Title: CKMT1 Creatine kinase U-type, mitochondrial in Sus scrofa

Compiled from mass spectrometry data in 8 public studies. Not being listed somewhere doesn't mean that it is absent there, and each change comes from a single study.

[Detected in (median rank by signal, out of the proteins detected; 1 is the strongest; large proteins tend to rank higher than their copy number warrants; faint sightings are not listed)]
  heart left ventricle  rank 25 of 3500 (1 study)
  retina  rank 26 of 610 (3 studies, 17 to 28)
  jejunum  rank 110 of 1300 (1 study)
  pancreatic ductal organoids  rank 380 of 8300 (1 study)
  jejunum (Sus scrofa domesticus with Porcine epidemic diarrhea virus)  rank 210 of 1300 (1 study)
  adenohypophysis  rank 760 of 2600 (1 study)
  anterior pituitary cells  rank 3200 of 6400 (1 study)

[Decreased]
  PEDV infection vs uninfected control — jejunum of 7-day-old piglets — 1.9× (n=7)